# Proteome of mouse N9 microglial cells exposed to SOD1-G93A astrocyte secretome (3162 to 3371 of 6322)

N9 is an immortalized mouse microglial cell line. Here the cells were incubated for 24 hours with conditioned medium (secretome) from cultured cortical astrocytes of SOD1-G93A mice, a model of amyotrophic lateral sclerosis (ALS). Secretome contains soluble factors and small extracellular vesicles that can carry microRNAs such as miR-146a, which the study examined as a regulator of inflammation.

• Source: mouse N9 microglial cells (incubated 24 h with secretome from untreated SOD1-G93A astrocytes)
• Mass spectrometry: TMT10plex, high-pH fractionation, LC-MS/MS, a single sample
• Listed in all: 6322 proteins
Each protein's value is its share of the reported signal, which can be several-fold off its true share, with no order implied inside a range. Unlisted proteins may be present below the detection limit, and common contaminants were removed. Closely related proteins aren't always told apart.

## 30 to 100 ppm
gene_name	name
Aak1	AP2-associated protein kinase 1
Abhd10	Palmitoyl-protein thioesterase ABHD10, mitochondrial
ADCK4	AarF domain-containing protein kinase 4
AGFG1	Arf-GAP domain and FG repeat-containing protein 1
Akr1e2	1,5-anhydro-D-fructose reductase
Arfip2	Arfaptin-2
ARHGAP21	Rho GTPase-activating protein 21
Arl15	ADP-ribosylation factor-like protein 15
Armt1	Damage-control phosphatase ARMT1
ATP11C	Phospholipid-transporting ATPase
ATPAF1	ATP synthase mitochondrial F1 complex assembly factor 1
Avl9	Late secretory pathway protein AVL9 homolog
Bcas2	Pre-mRNA-splicing factor SPF27
Becn1	Beclin-1
Bst2	Bone marrow stromal antigen 2
C9orf72	Guanine nucleotide exchange factor C9orf72 homolog
CAMKK2	Calcium/calmodulin-dependent protein kinase kinase 2
Cars2	Probable cysteine--tRNA ligase, mitochondrial
Cdk2	Cyclin-dependent kinase 2
Cdk5rap2	CDK5 regulatory subunit-associated protein 2
Cep55	Centrosomal protein of 55 kDa
Chd1	Chromodomain-helicase-DNA-binding protein 1
Chd2	Chromodomain-helicase-DNA-binding protein 2
Chmp1b1	Charged multivesicular body protein 1B1
CIT	Citron Rho-interacting kinase
CLCN3	Chloride channel protein
CLNS1A	Chloride channel, nucleotide-sensitive, 1A
Clp1	Polyribonucleotide 5'-hydroxyl-kinase Clp1
CNOT2	CCR4-NOT transcription complex subunit 2
Cnot3	CCR4-NOT transcription complex subunit 3
Cntnap1	Contactin-associated protein 1
Colec12	Collectin-12
Commd9	COMM domain-containing protein 9
Coq5	2-methoxy-6-polyprenyl-1,4-benzoquinol methylase, mitochondrial
Cox7a2	Cytochrome c oxidase subunit 7A2, mitochondrial
COX7A2L	Cytochrome c oxidase subunit 7A-related protein, mitochondrial
CREG1	Cellular repressor of E1A-stimulated genes 1, isoform CRA_a
Crtap	Cartilage-associated protein
CRYL1	Crystallin, lamda 1, isoform CRA_a
Ctdp1	RNA polymerase II subunit A C-terminal domain phosphatase
CUX1	Protein CASP
Cyp27a1	Sterol 26-hydroxylase, mitochondrial
DAZAP1	DAZ associated protein 1, isoform CRA_b
DEF6	Differentially-expressed in FDCP 6
Dhrs13	Dehydrogenase/reductase SDR family member 13
Dnajb14	DnaJ homolog subfamily B member 14
Dok2	Docking protein 2
Ebna1bp2	Probable rRNA-processing protein EBP2
Eef1akmt2	EEF1A lysine methyltransferase 2
EMC10	ER membrane protein complex subunit 10
Emc4	ER membrane protein complex subunit 4
Eps8	Epidermal growth factor receptor kinase substrate 8
Eri3	ERI1 exoribonuclease 3
Fabp4	Fatty acid-binding protein, adipocyte
FAM21	WASH complex subunit FAM21
Fam50a	Protein FAM50A
Fggy	FGGY carbohydrate kinase domain-containing protein
FNBP4	Formin binding protein 4
GATAD2A	Transcriptional repressor p66 alpha
Gnas	Guanine nucleotide-binding protein G(s) subunit alpha isoforms short
Golph3	Golgi phosphoprotein 3
Gosr1	Golgi SNAP receptor complex member 1
Gpcpd1	Glycerophosphocholine phosphodiesterase GPCPD1
GPX4	Phospholipid hydroperoxide glutathione peroxidase, mitochondrial
GPX7	Glutathione peroxidase
Gtf2e1	General transcription factor IIE subunit 1
GTF3C2	General transcription factor 3C polypeptide 2
Gtf3c5	General transcription factor 3C polypeptide 5
Gtpbp10	GTP-binding protein 10
Hgh1	Protein HGH1 homolog
Hmga2	High mobility group protein HMGI-C
Hs1bp3	HCLS1-binding protein 3
Ifrd2	Interferon-related developmental regulator 2
INTS10	Integrator complex subunit 10
INTS9	Integrator complex subunit 9
Itch	E3 ubiquitin-protein ligase Itchy
Itga4	Integrin alpha-4
ITPA	Inosine triphosphate pyrophosphatase
Itpr2	Inositol 1,4,5-trisphosphate-gated calcium channel ITPR2
Kbtbd2	Kelch repeat and BTB domain-containing protein 2
Kcnj2	Inward rectifier potassium channel 2
Kdm3a	Lysine-specific demethylase 3A
KIF3B	Kinesin-like protein
Kif5c	Kinesin heavy chain isoform 5C
Kifbp	KIF-binding protein
Lmbrd2	G-protein coupled receptor-associated protein LMBRD2
Lmf1	Lipase maturation factor 1
Lrrc14	Leucine-rich repeat-containing protein 14
LRRC57	Leucine rich repeat containing 57
Lyn	Tyrosine-protein kinase Lyn
Lztfl1	Leucine zipper transcription factor-like protein 1
MAGED2	Maged2 protein
Maob	Amine oxidase [flavin-containing] B
Map2k3	Dual specificity mitogen-activated protein kinase kinase 3
MBNL1	Muscleblind-like protein 1
Mcu	Calcium uniporter protein, mitochondrial
Med27	Mediator of RNA polymerase II transcription subunit 27
Mettl1	tRNA (guanine-N(7)-)-methyltransferase
Mocs1	Molybdenum cofactor biosynthesis protein 1
Mpc1	Mitochondrial pyruvate carrier 1
Mrpl12	Large ribosomal subunit protein bL12m
MRPL43	39S ribosomal protein L43, mitochondrial
Mrpl47	Large ribosomal subunit protein uL29m
Mrps12	Small ribosomal subunit protein uS12m
Mrps34	Small ribosomal subunit protein mS34
Mtmr12	Myotubularin-related protein 12
MTO1	Mitochondrial translation optimization 1 homolog (S. cerevisiae), isoform CRA_b
MTRR	Methionine synthase reductase
Mttp	Microsomal triglyceride transfer protein large subunit
NAP1L4	Nucleosome assembly protein 1-like 4
Naxd	ATP-dependent (S)-NAD(P)H-hydrate dehydratase
Nck1	SH2/SH3 adapter protein Nck1
Ndc1	Nucleoporin NDC1
Ndufa3	NADH dehydrogenase [ubiquinone] 1 alpha subcomplex subunit 3
Nemp1	Nuclear envelope integral membrane protein 1
NEURL4	Neuralized-like protein 4
Nom1	Nucleolar MIF4G domain-containing protein 1
NTPCR	Cancer-related nucleoside-triphosphatase homolog
OFD1	Oral-facial-digital syndrome 1 gene homolog (Human)
OGFOD1	Prolyl 3-hydroxylase OGFOD1
Os9	Protein OS-9
PARS2	Probable proline--tRNA ligase, mitochondrial
Patl1	Protein PAT1 homolog 1
Pde12	2',5'-phosphodiesterase 12
Pde4dip	Myomegalin
Pdxp	Chronophin
PFKFB2	6-phosphofructo-2-kinase/fructose-2,6-bisphosphatase 2
PFKFB3	Protein Pfkfb3
Pgrmc2	Membrane-associated progesterone receptor component 2
Pla2g15	Lysosomal phospholipase A and acyltransferase
Polb	DNA polymerase beta
Polr3e	DNA-directed RNA polymerase III subunit RPC5
Ppp6r1	Serine/threonine-protein phosphatase 6 regulatory subunit 1
PRC1	Protein regulator of cytokinesis 1
Prkaca	cAMP-dependent protein kinase catalytic subunit alpha
Prorp	Mitochondrial ribonuclease P catalytic subunit
Prorsd1	Prolyl-tRNA synthetase associated domain-containing protein 1
Ptges2	Prostaglandin E synthase 2
Ptgr2	Prostaglandin reductase 2
Ptp4a2	Protein tyrosine phosphatase type IVA 2
Ptpn9	Tyrosine-protein phosphatase non-receptor type 9
Purb	Transcriptional regulator protein Pur-beta
Pxk	PX domain-containing protein kinase-like protein
Qtrt2	Queuine tRNA-ribosyltransferase accessory subunit 2
RAB29	Ras-related protein Rab-7L1
Rab5a	Ras-related protein Rab-5A
Rabgef1	Rab5 GDP/GTP exchange factor
RAP1B	RAS related protein 1b
RASAL2	Protein Rasal2
RBM42	RNA-binding protein 42
Rhox5	Homeobox protein Rhox5
Rictor	Rapamycin-insensitive companion of mTOR
Rnf123	E3 ubiquitin-protein ligase RNF123
Rpusd2	Pseudouridylate synthase RPUSD2
RSF1	Protein Rsf1
S2bpcox16	Protein Gm20498
Sbf2	Myotubularin-related protein 13
Scarb2	Lysosome membrane protein 2
Scrn1	Secernin-1
SERINC1	Axotomy induced glycoprotein 2
Sh3glb1	Endophilin-B1
Sh3glb2	Endophilin-B2
Shq1	Protein SHQ1 homolog
Slc16a3	Monocarboxylate transporter 4
SLC25A15	Mitochondrial ornithine transporter 1
SLC30A1	Solute carrier family 30 (Zinc transporter), member 1
SLC35A4	Probable UDP-sugar transporter protein SLC35A4
SLC4A4	Anion exchange protein
Slc7a8	Large neutral amino acids transporter small subunit 2
Slu7	Pre-mRNA-splicing factor SLU7
SMEK1	Serine/threonine-protein phosphatase 4 regulatory subunit 3A
Smpd2	Sphingomyelin phosphodiesterase 2
Smyd2	N-lysine methyltransferase SMYD2
Sort1	Sortilin
SPECC1L	Cytospin-A
Srsf9	Serine/arginine-rich splicing factor 9
STAU1	Double-stranded RNA-binding protein Staufen homolog 1
Stk25	Serine/threonine-protein kinase 25
Tapbpl	Tapasin-related protein
Tasor	Protein TASOR
TBC1D17	TBC1 domain family member 17
Tbck	TBC domain-containing protein kinase-like protein
TCOF1	Treacle protein
Tmem106b	Transmembrane protein 106B
Tmem41a	Transmembrane protein 41A
TMTC3	MCG142017, isoform CRA_a
Tnfaip8l2	Tumor necrosis factor alpha-induced protein 8-like protein 2
TOP3B	DNA topoisomerase
TRA2A	Transformer-2 protein homolog alpha
Trappc2l	Trafficking protein particle complex subunit 2-like protein
Trappc5	Trafficking protein particle complex subunit 5
Trmt61a	tRNA (adenine(58)-N(1))-methyltransferase catalytic subunit TRMT61A
Trub1	Pseudouridylate synthase TRUB1
Tst	Thiosulfate sulfurtransferase
Ttc38	Tetratricopeptide repeat protein 38
Ttc39b	Tetratricopeptide repeat protein 39B
TWISTNB	DNA-directed RNA polymerase I subunit RPA43
Txndc12	Thioredoxin domain-containing protein 12
Ube2l3	Ubiquitin-conjugating enzyme E2 L3
Ube2l6	Ubiquitin/ISG15-conjugating enzyme E2 L6
Ubl5	Ubiquitin-like 5, isoform CRA_a
UHRF1BP1	Protein Uhrf1bp1
Unc93b1	Protein unc-93 homolog B1
USE1	Vesicle transport protein USE1
VMA21	Vacuolar ATPase assembly integral membrane protein Vma21
VPS8	Vacuolar protein sorting-associated protein 8 homolog
WDFY3	WD repeat and FYVE domain-containing protein 3
Wwc1	Protein KIBRA
Ywhab	14-3-3 protein beta/alpha
Znhit6	Box C/D snoRNA protein 1